## BORCS7-ASMT (BORCS7-ASMT readthrough (NMD candidate)) in Homo sapiens [A0A0B4J1R7]

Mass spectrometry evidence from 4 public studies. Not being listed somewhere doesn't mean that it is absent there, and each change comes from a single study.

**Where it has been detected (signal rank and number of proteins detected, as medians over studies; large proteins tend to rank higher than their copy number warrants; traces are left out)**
- mature monocyte-derived dendritic cells	rank 1800 of 3800 (1 study)
- mature monocyte-derived dendritic cells (Homo sapiens with human herpesvirus 1)	rank 2100 of 3800 (1 study)
- monocyte-derived mature dendritic cells	rank 2200 of 3900 (1 study)
- monocyte-derived mature dendritic cells (Homo sapiens with Human alphaherpesvirus 1)	rank 2400 of 3900 (1 study)
- white matter	rank 4000 of 6900 (1 study)

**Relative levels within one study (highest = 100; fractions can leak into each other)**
- TALL-104 cells 100, MN-60 cells 82, NALM-16 cells 80, COG-LL-394h cells 78, down to NALL-1 cells 38

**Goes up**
- day 60 vs day 5 of maturation, wild type [human iPSC-derived cardiomyocytes]: 4.5x (n=3)